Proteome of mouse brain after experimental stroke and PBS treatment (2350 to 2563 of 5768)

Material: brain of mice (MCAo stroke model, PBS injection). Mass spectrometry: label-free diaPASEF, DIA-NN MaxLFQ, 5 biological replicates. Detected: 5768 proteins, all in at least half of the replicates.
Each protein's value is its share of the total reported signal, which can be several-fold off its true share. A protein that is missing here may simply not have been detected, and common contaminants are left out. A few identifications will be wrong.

| rank | symbol | accession | protein | amount (ppm) | detected in |
| --- | --- | --- | --- | --- | --- |
| 2350 | Celsr2 | Q9R0M0 | Cadherin EGF LAG seven-pass G-type receptor 2 | 70 | 5/5 |
| 2351 | Vps4b | P46467 | Vacuolar protein sorting-associated protein 4B | 70 | 5/5 |
| 2352 | Rab4b | Q91ZR1 | Ras-related protein Rab-4B | 70 | 5/5 |
| 2353 | Pfkfb1 | P70266 | 6-phosphofructo-2-kinase/fructose-2,6-bisphosphatase 1 | 69 | 5/5 |
| 2354 | Gramd1b | Q80TI0 | Protein Aster-B | 69 | 5/5 |
| 2355 | Tcp11l1 | Q8BTG3 | T-complex protein 11-like protein 1 | 69 | 5/5 |
| 2356 | Sort1 | Q6PHU5 | Sortilin | 69 | 5/5 |
| 2357 | Dync1li2 | Q6PDL0 | Cytoplasmic dynein 1 light intermediate chain 2 | 69 | 5/5 |
| 2358 | Fn3k | Q9ER35 | Fructosamine-3-kinase | 69 | 5/5 |
| 2359 | Hid1 | Q8R1F6 | Protein HID1 | 69 | 5/5 |
| 2360 | Smpd4 | Q6ZPR5 | Sphingomyelin phosphodiesterase 4 | 69 | 5/5 |
| 2361 | Acy1 | Q99JW2 | Aminoacylase-1 | 69 | 5/5 |
| 2362 | Srrt | Q99MR6 | Serrate RNA effector molecule homolog | 69 | 5/5 |
| 2363 | Cope | O89079 | Coatomer subunit epsilon | 69 | 5/5 |
| 2364 | Kyat3 | Q71RI9 | Kynurenine--oxoglutarate transaminase 3 | 69 | 5/5 |
| 2365 | Xpo4 | Q9ESJ0 | Exportin-4 | 69 | 5/5 |
| 2366 | Adcy5 | P84309 | Adenylate cyclase type 5 | 69 | 5/5 |
| 2367 | Ddhd1 | Q80YA3 | Phospholipase DDHD1 | 69 | 5/5 |
| 2368 | Stk24 | Q99KH8 | Serine/threonine-protein kinase 24 | 69 | 5/5 |
| 2369 | Oscp1 | Q8BHW2 | Protein OSCP1 | 69 | 5/5 |
| 2370 | Prr7 | Q3V0I2 | Proline-rich protein 7 | 69 | 5/5 |
| 2371 | Slc27a4 | Q91VE0 | Long-chain fatty acid transport protein 4 | 69 | 5/5 |
| 2372 | Gpsm1 | Q6IR34 | G-protein-signaling modulator 1 | 69 | 5/5 |
| 2373 | Mrpl4 | Q9DCU6 | Large ribosomal subunit protein uL4m | 69 | 5/5 |
| 2374 | Dusp15 | Q8R4V2 | Dual specificity protein phosphatase 15 | 69 | 5/5 |
| 2375 | Wnk1 | P83741 | Serine/threonine-protein kinase WNK1 | 69 | 5/5 |
| 2376 | Lnpk | Q7TQ95 | Endoplasmic reticulum junction formation protein lunapark | 69 | 5/5 |
| 2377 | Cbarp | Q66L44 | Voltage-dependent calcium channel beta subunit-associated regulatory protein | 69 | 5/5 |
| 2378 | Inpp5f | Q8CDA1 | Phosphatidylinositide phosphatase SAC2 | 69 | 5/5 |
| 2379 | Nedd4l | Q8CFI0 | E3 ubiquitin-protein ligase NEDD4-like | 69 | 5/5 |
| 2380 | Gng13 | Q9JMF3 | Guanine nucleotide-binding protein G(I)/G(S)/G(O) subunit gamma-13 | 69 | 5/5 |
| 2381 | Tpr | F6ZDS4 | Nucleoprotein TPR | 69 | 5/5 |
| 2382 | Sipa1l1 | Q8C0T5 | Signal-induced proliferation-associated 1-like protein 1 | 68 | 5/5 |
| 2383 | Rbm25 | B2RY56 | RNA-binding protein 25 | 68 | 5/5 |
| 2384 | Seh1l | Q8R2U0 | Nucleoporin SEH1 | 68 | 5/5 |
| 2385 | Daam1 | Q8BPM0 | Disheveled-associated activator of morphogenesis 1 | 68 | 5/5 |
| 2386 | Decr1 | Q9CQ62 | 2,4-dienoyl-CoA reductase [(3E)-enoyl-CoA-producing], mitochondrial | 68 | 5/5 |
| 2387 | Snrnp40 | Q6PE01 | U5 small nuclear ribonucleoprotein 40 kDa protein | 68 | 5/5 |
| 2388 | Q91V76 | Q91V76 | Ester hydrolase C11orf54 homolog | 68 | 5/5 |
| 2389 | Sema7a | Q9QUR8 | Semaphorin-7A | 68 | 5/5 |
| 2390 | Elavl3 | Q60900 | ELAV-like protein 3 | 68 | 5/5 |
| 2391 | Map7d1 | A2AJI0 | MAP7 domain-containing protein 1 | 68 | 5/5 |
| 2392 | Bzw1 | Q9CQC6 | eIF5-mimic protein 2 | 68 | 5/5 |
| 2393 | Mrpl58 | Q8R035 | Large ribosomal subunit protein mL62 | 68 | 5/5 |
| 2394 | Amer2 | Q8CCJ4 | APC membrane recruitment protein 2 | 68 | 5/5 |
| 2395 | Nipsnap3b | Q9CQE1 | Protein NipSnap homolog 3B | 68 | 5/5 |
| 2396 | S100a13 | P97352 | Protein S100-A13 | 68 | 5/5 |
| 2397 | Shoc2 | O88520 | Leucine-rich repeat protein SHOC-2 | 68 | 5/5 |
| 2398 | Vps13d | B1ART2 | Vacuolar protein sorting 13D | 68 | 5/5 |
| 2399 | Neo1 | P97798 | Neogenin | 68 | 5/5 |
| 2400 | Anxa3 | O35639 | Annexin A3 | 67 | 5/5 |
| 2401 | Mat2b | Q99LB6 | Methionine adenosyltransferase 2 subunit beta | 67 | 5/5 |
| 2402 | Copg1 | Q9QZE5 | Coatomer subunit gamma-1 | 67 | 5/5 |
| 2403 | Acads | Q07417 | Short-chain specific acyl-CoA dehydrogenase, mitochondrial | 67 | 5/5 |
| 2404 | Pgp | Q8CHP8 | Glycerol-3-phosphate phosphatase | 67 | 5/5 |
| 2405 | Upf3b | Q3ULL6 | UPF3 regulator of nonsense transcripts homolog B (yeast) | 67 | 5/5 |
| 2406 | Atxn2l | Q7TQH0 | Ataxin-2-like protein | 67 | 5/5 |
| 2407 | Eif3m | Q99JX4 | Eukaryotic translation initiation factor 3 subunit M | 67 | 5/5 |
| 2408 | Irgq | Q8VIM9 | Immunity-related GTPase family Q protein | 67 | 5/5 |
| 2409 | Sephs1 | Q8BH69 | Selenide, water dikinase 1 | 67 | 5/5 |
| 2410 | Lyrm4 | Q8K215 | LYR motif-containing protein 4 | 67 | 5/5 |
| 2411 | Ntmt1 | Q8R2U4 | N-terminal Xaa-Pro-Lys N-methyltransferase 1 | 67 | 5/5 |
| 2412 | Arfgef1 | G3X9K3 | Brefeldin A-inhibited guanine nucleotide-exchange protein 1 | 67 | 5/5 |
| 2413 | Gng2 | P63213 | Guanine nucleotide-binding protein G(I)/G(S)/G(O) subunit gamma-2 | 67 | 5/5 |
| 2414 | Ptpra | P18052 | Receptor-type tyrosine-protein phosphatase alpha | 67 | 5/5 |
| 2415 | Ptbp3 | Q8BHD7 | Polypyrimidine tract-binding protein 3 | 67 | 5/5 |
| 2416 | Bcam | Q9R069 | Basal cell adhesion molecule | 67 | 5/5 |
| 2417 | Grip1 | Q925T6 | Glutamate receptor-interacting protein 1 | 67 | 5/5 |
| 2418 | Apmap | Q9D7N9 | Adipocyte plasma membrane-associated protein | 67 | 5/5 |
| 2419 | Tppp3 | Q9CRB6 | Tubulin polymerization-promoting protein family member 3 | 67 | 5/5 |
| 2420 | Begain | Q68EF6 | Brain-enriched guanylate kinase-associated protein | 67 | 5/5 |
| 2421 | Osbpl6 | Q8BXR9 | Oxysterol-binding protein-related protein 6 | 67 | 5/5 |
| 2422 | Mrps9 | Q9D7N3 | Small ribosomal subunit protein uS9m | 67 | 5/5 |
| 2423 | Nudt10/Nudt11 | P0C027 | Diphosphoinositol polyphosphate phosphohydrolase 3-alpha | 66 | 5/5 |
| 2424 | Dusp10 | Q9ESS0 | Dual specificity protein phosphatase 10 | 66 | 5/5 |
| 2425 | Znf207 | Q9JMD0 | BUB3-interacting and GLEBS motif-containing protein ZNF207 | 66 | 5/5 |
| 2426 | Sh3bgrl | Q9JJU8 | Adapter Sh3bgrl | 66 | 5/5 |
| 2427 | Kif16b | B1AVY7 | Kinesin-like protein KIF16B | 66 | 5/5 |
| 2428 | Mipep | A6H611 | Mitochondrial intermediate peptidase | 66 | 5/5 |
| 2429 | Zmpste24 | Q80W54 | CAAX prenyl protease 1 homolog | 66 | 5/5 |
| 2430 | Bclaf1 | Q8K019 | Bcl-2-associated transcription factor 1 | 66 | 5/5 |
| 2431 | Ttpal | Q9D3D0 | Alpha-tocopherol transfer protein-like | 66 | 5/5 |
| 2432 | Aoc3 | O70423 | Amine oxidase [copper-containing] 3 | 66 | 5/5 |
| 2433 | Scn8a | Q9WTU3 | Sodium channel protein type 8 subunit alpha | 66 | 5/5 |
| 2434 | Pacsin3 | Q99JB8 | Protein kinase C and casein kinase II substrate protein 3 | 66 | 5/5 |
| 2435 | Coro2a | Q8C0P5 | Coronin-2A | 66 | 5/5 |
| 2436 | Adck1 | Q9D0L4 | AarF domain-containing protein kinase 1 | 66 | 5/5 |
| 2437 | Gcn1 | E9PVA8 | Stalled ribosome sensor GCN1 | 66 | 5/5 |
| 2438 | Adissp | Q9D1K7 | Adipose-secreted signaling protein | 66 | 5/5 |
| 2439 | Arl6 | O88848 | ADP-ribosylation factor-like protein 6 | 66 | 5/5 |
| 2440 | Tars2 | Q3UQ84 | Threonine--tRNA ligase, mitochondrial | 66 | 5/5 |
| 2441 | Clasp1 | Q80TV8 | CLIP-associating protein 1 | 66 | 5/5 |
| 2442 | Ablim2 | Q8BL65 | Actin-binding LIM protein 2 | 66 | 5/5 |
| 2443 | Bckdhb | Q6P3A8 | 2-oxoisovalerate dehydrogenase subunit beta, mitochondrial | 66 | 5/5 |
| 2444 | Gldc | Q91W43 | Glycine dehydrogenase (decarboxylating), mitochondrial | 66 | 5/5 |
| 2445 | Tmem9b | Q9JJR8 | Transmembrane protein 9B | 66 | 5/5 |
| 2446 | Prodh | Q9WU79 | Proline dehydrogenase 1, mitochondrial | 66 | 5/5 |
| 2447 | Washc5 | Q8C2E7 | WASH complex subunit 5 | 66 | 5/5 |
| 2448 | Mmab | Q9D273 | Corrinoid adenosyltransferase MMAB | 66 | 5/5 |
| 2449 | Hdgfl3 | Q9JMG7 | Hepatoma-derived growth factor-related protein 3 | 66 | 5/5 |
| 2450 | Clstn3 | Q99JH7 | Calsyntenin-3 | 66 | 5/5 |
| 2451 | Sub1 | P11031 | Activated RNA polymerase II transcriptional coactivator p15 | 65 | 5/5 |
| 2452 | Ppm1f | Q8CGA0 | Protein phosphatase 1F | 65 | 5/5 |
| 2453 | Shroom2 | A2ALU4 | Protein Shroom2 | 65 | 5/5 |
| 2454 | Elob | P62869 | Elongin-B | 65 | 5/5 |
| 2455 | Grk3/Grk2 | Q3UYH7 | G protein-coupled receptor kinase 3 | 65 | 5/5 |
| 2456 | Plrg1 | Q922V4 | Pleiotropic regulator 1 | 65 | 5/5 |
| 2457 | Tusc2 | Q9WVF8 | Tumor suppressor candidate 2 | 65 | 5/5 |
| 2458 | Glrx2 | Q923X4 | Glutaredoxin-2, mitochondrial | 65 | 5/5 |
| 2459 | Tbck | Q8BM85 | TBC domain-containing protein kinase-like protein | 65 | 5/5 |
| 2460 | Sos1 | Q62245 | Son of sevenless homolog 1 | 65 | 5/5 |
| 2461 | Acin1 | Q9JIX8 | Apoptotic chromatin condensation inducer in the nucleus | 65 | 5/5 |
| 2462 | C2cd4c | Q5HZI2 | C2 calcium-dependent domain-containing protein 4C | 65 | 5/5 |
| 2463 | Pacsin2 | Q9WVE8 | Protein kinase C and casein kinase substrate in neurons protein 2 | 65 | 5/5 |
| 2464 | Magi1 | Q6RHR9 | Membrane-associated guanylate kinase, WW and PDZ domain-containing protein 1 | 65 | 5/5 |
| 2465 | Dag1 | Q62165 | Dystroglycan 1 | 65 | 5/5 |
| 2466 | Upf1 | Q9EPU0 | Regulator of nonsense transcripts 1 | 65 | 5/5 |
| 2467 | Bckdha | P50136 | 2-oxoisovalerate dehydrogenase subunit alpha, mitochondrial | 65 | 5/5 |
| 2468 | Syt13 | Q9EQT6 | Synaptotagmin-13 | 65 | 5/5 |
| 2469 | Arsa | P50428 | Arylsulfatase A | 65 | 5/5 |
| 2470 | Sorbs1 | Q62417 | Sorbin and SH3 domain-containing protein 1 | 65 | 5/5 |
| 2471 | Pitpnc1 | Q8K4R4 | Cytoplasmic phosphatidylinositol transfer protein 1 | 65 | 5/5 |
| 2472 | Rtn4r | Q99PI8 | Reticulon-4 receptor | 65 | 4/5 |
| 2473 | Gfpt1 | P47856 | Glutamine--fructose-6-phosphate aminotransferase [isomerizing] 1 | 65 | 5/5 |
| 2474 | Tax1bp1 | Q3UKC1 | Tax1-binding protein 1 homolog | 65 | 5/5 |
| 2475 | Hectd4 | E9Q2E4 | HECT domain E3 ubiquitin protein ligase 4 | 65 | 5/5 |
| 2476 | Hhatl | Q9D1G3 | Protein-cysteine N-palmitoyltransferase HHAT-like protein | 64 | 5/5 |
| 2477 | Pdpk1 | Q9Z2A0 | 3-phosphoinositide-dependent protein kinase 1 | 64 | 5/5 |
| 2478 | Ercc4 | Q9QZD4 | DNA repair endonuclease XPF | 64 | 5/5 |
| 2479 | Mrpl17 | Q9D8P4 | Large ribosomal subunit protein bL17m | 64 | 5/5 |
| 2480 | Eif2s2 | Q99L45 | Eukaryotic translation initiation factor 2 subunit 2 | 64 | 5/5 |
| 2481 | Vwa8 | Q8CC88 | von Willebrand factor A domain-containing protein 8 | 64 | 5/5 |
| 2482 | Rps28 | P62858 | Small ribosomal subunit protein eS28 | 64 | 5/5 |
| 2483 | Pgls | Q9CQ60 | 6-phosphogluconolactonase | 64 | 5/5 |
| 2484 | Mical3 | Q8CJ19 | [F-actin]-monooxygenase MICAL3 | 64 | 5/5 |
| 2485 | Slc9a6 | A1L3P4 | Sodium/hydrogen exchanger 6 | 64 | 5/5 |
| 2486 | Tnpo3 | Q6P2B1 | Transportin-3 | 64 | 5/5 |
| 2487 | Rhoc/Rhoa | Q62159 | Rho-related GTP-binding protein RhoC | 64 | 5/5 |
| 2488 | Capza1 | P47753 | F-actin-capping protein subunit alpha-1 | 64 | 5/5 |
| 2489 | Eogt | Q8BYW9 | EGF domain-specific O-linked N-acetylglucosamine transferase | 64 | 5/5 |
| 2490 | Hmgb2 | P30681 | High mobility group protein B2 | 64 | 5/5 |
| 2491 | Atl3 | Q91YH5 | Atlastin-3 | 64 | 5/5 |
| 2492 | Washc4 | Q3UMB9 | WASH complex subunit 4 | 64 | 5/5 |
| 2493 | Txndc5 | Q91W90 | Thioredoxin domain-containing protein 5 | 64 | 5/5 |
| 2494 | Lars2 | Q8VDC0 | Probable leucine--tRNA ligase, mitochondrial | 64 | 5/5 |
| 2495 | Pdpr | Q7TSQ8 | Pyruvate dehydrogenase phosphatase regulatory subunit, mitochondrial | 64 | 5/5 |
| 2496 | Hook3 | Q8BUK6 | Protein Hook homolog 3 | 64 | 5/5 |
| 2497 | Nubpl | Q9CWD8 | Iron-sulfur cluster transfer protein NUBPL | 63 | 5/5 |
| 2498 | Mtfr1l | Q9CWE0 | Mitochondrial fission regulator 1-like | 63 | 5/5 |
| 2499 | Celf2 | Q9Z0H4 | CUGBP Elav-like family member 2 | 63 | 5/5 |
| 2500 | Syt7 | Q9R0N7 | Synaptotagmin-7 | 63 | 5/5 |
| 2501 | Vps18 | Q8R307 | Vacuolar protein sorting-associated protein 18 homolog | 63 | 5/5 |
| 2502 | Wdr48 | Q8BH57 | WD repeat-containing protein 48 | 63 | 5/5 |
| 2503 | Adcy3 | Q8VHH7 | Adenylate cyclase type 3 | 63 | 5/5 |
| 2504 | Luc7l3 | Q5SUF2 | Luc7-like protein 3 | 63 | 5/5 |
| 2505 | Csnk1g1/Csnk1g3 | Q8BTH8 | Casein kinase I isoform gamma-1 | 63 | 5/5 |
| 2506 | Diaph1 | O08808 | Protein diaphanous homolog 1 | 63 | 5/5 |
| 2507 | Cpt2 | P52825 | Carnitine O-palmitoyltransferase 2, mitochondrial | 63 | 5/5 |
| 2508 | Mccc1 | Q99MR8 | Methylcrotonoyl-CoA carboxylase subunit alpha, mitochondrial | 63 | 5/5 |
| 2509 | Naa15 | Q80UM3 | N-alpha-acetyltransferase 15, NatA auxiliary subunit | 63 | 5/5 |
| 2510 | Tecpr1 | Q80VP0 | Tectonin beta-propeller repeat-containing protein 1 | 63 | 5/5 |
| 2511 | Trpv2 | Q9WTR1 | Transient receptor potential cation channel subfamily V member 2 | 63 | 5/5 |
| 2512 | Rae1 | Q8C570 | mRNA export factor | 63 | 5/5 |
| 2513 | Sigmar1 | O55242 | Sigma non-opioid intracellular receptor 1 | 63 | 5/5 |
| 2514 | Tomm40 | Q9QYA2 | Mitochondrial import receptor subunit TOM40 homolog | 63 | 5/5 |
| 2515 | Rbm8a | Q9CWZ3 | RNA-binding protein 8A | 63 | 5/5 |
| 2516 | Dpp7 | Q9ET22 | Dipeptidyl peptidase 2 | 63 | 5/5 |
| 2517 | Cdc37 | Q61081 | Hsp90 co-chaperone Cdc37 | 63 | 5/5 |
| 2518 | Txn2 | P97493 | Thioredoxin, mitochondrial | 63 | 5/5 |
| 2519 | Itgav | P43406 | Integrin alpha-V | 63 | 5/5 |
| 2520 | Tsg101 | Q61187 | Tumor susceptibility gene 101 protein | 63 | 5/5 |
| 2521 | Cacna2d3 | Q9Z1L5 | Voltage-dependent calcium channel subunit alpha-2/delta-3 | 63 | 5/5 |
| 2522 | Eepd1 | Q3TGW2 | Endonuclease/exonuclease/phosphatase family domain-containing protein 1 | 63 | 5/5 |
| 2523 | Rab4a | P56371 | Ras-related protein Rab-4A | 63 | 5/5 |
| 2524 | Folh1 | O35409 | Glutamate carboxypeptidase 2 | 63 | 5/5 |
| 2525 | Gpx1 | P11352 | Glutathione peroxidase 1 | 63 | 5/5 |
| 2526 | Hspa12b | Q9CZJ2 | Heat shock 70 kDa protein 12B | 63 | 5/5 |
| 2527 | Serpini1 | O35684 | Neuroserpin | 63 | 5/5 |
| 2528 | Kcnj3 | P63250 | G protein-activated inward rectifier potassium channel 1 | 63 | 5/5 |
| 2529 | Spred1 | Q924S8 | Sprouty-related, EVH1 domain-containing protein 1 | 62 | 5/5 |
| 2530 | Dbt | P53395 | Lipoamide acyltransferase component of branched-chain alpha-keto acid dehydrogenase complex, mitochondrial | 62 | 5/5 |
| 2531 | Trim46 | Q7TNM2 | Tripartite motif-containing protein 46 | 62 | 5/5 |
| 2532 | Sart3 | Q9JLI8 | Spliceosome associated factor 3, U4/U6 recycling protein | 62 | 5/5 |
| 2533 | Pmpcb | Q9CXT8 | Mitochondrial-processing peptidase subunit beta | 62 | 5/5 |
| 2534 | Poldip3 | Q8BG81 | Polymerase delta-interacting protein 3 | 62 | 5/5 |
| 2535 | Acaca | Q5SWU9 | Acetyl-CoA carboxylase 1 | 62 | 5/5 |
| 2536 | Inpp5a | Q7TNC9 | Inositol polyphosphate-5-phosphatase A | 62 | 5/5 |
| 2537 | Htra2 | Q9JIY5 | Serine protease HTRA2, mitochondrial | 62 | 5/5 |
| 2538 | Ppp2r5d | Q7TNL5 | Serine/threonine-protein phosphatase 2A 56 kDa regulatory subunit | 62 | 5/5 |
| 2539 | Psmf1 | Q8BHL8 | Proteasome inhibitor PI31 subunit | 62 | 5/5 |
| 2540 | Igsf9b | E9PZ19 | Protein turtle homolog B | 62 | 5/5 |
| 2541 | Larp1 | Q6ZQ58 | La-related protein 1 | 62 | 5/5 |
| 2542 | Srsf11 | Q3UIX4 | Serine and arginine-rich splicing factor 11 | 62 | 5/5 |
| 2543 | Ica1 | P97411 | Islet cell autoantigen 1 | 62 | 5/5 |
| 2544 | Crip2 | Q9DCT8 | Cysteine-rich protein 2 | 62 | 4/5 |
| 2545 | Usp32 | F8VPZ3 | Ubiquitin carboxyl-terminal hydrolase 32 | 62 | 5/5 |
| 2546 | Papss1 | Q60967 | Bifunctional 3'-phosphoadenosine 5'-phosphosulfate synthase 1 | 62 | 5/5 |
| 2547 | Mrps6 | P58064 | Small ribosomal subunit protein bS6m | 62 | 5/5 |
| 2548 | Wasf3 | Q8VHI6 | Actin-binding protein WASF3 | 62 | 5/5 |
| 2549 | Fnbp1l | Q8K012 | Formin-binding protein 1-like | 62 | 5/5 |
| 2550 | Kif3a | P28741 | Kinesin-like protein KIF3A | 62 | 5/5 |
| 2551 | Avl9 | Q80U56 | Late secretory pathway protein AVL9 homolog | 62 | 5/5 |
| 2552 | Sun1 | Q9D666 | SUN domain-containing protein 1 | 62 | 5/5 |
| 2553 | Pgap1 | Q3UUQ7 | GPI inositol-deacylase | 62 | 5/5 |
| 2554 | Srrm2 | Q8BTI8 | Serine/arginine repetitive matrix protein 2 | 62 | 5/5 |
| 2555 | Sugp2 | Q8CH09 | SURP and G-patch domain-containing protein 2 | 62 | 5/5 |
| 2556 | Gucy1a1 | Q9ERL9 | Guanylate cyclase soluble subunit alpha-1 | 62 | 5/5 |
| 2557 | Irgm1 | Q60766 | Immunity-related GTPase family M protein 1 | 62 | 5/5 |
| 2558 | Nomo1 | Q6GQT9 | BOS complex subunit NOMO1 | 62 | 5/5 |
| 2559 | Ect2l | A0A140LIP2 | Epithelial cell transforming sequence 2 oncogene-like | 62 | 5/5 |
| 2560 | Atg2b | Q80XK6 | Autophagy-related protein 2 homolog B | 62 | 5/5 |
| 2561 | Nploc4 | P60670 | Nuclear protein localization protein 4 homolog | 62 | 5/5 |
| 2562 | Supv3l1 | Q80YD1 | ATP-dependent RNA helicase SUPV3L1, mitochondrial | 62 | 5/5 |
| 2563 | Usp24 | B1AY13 | Ubiquitin carboxyl-terminal hydrolase 24 | 62 | 5/5 |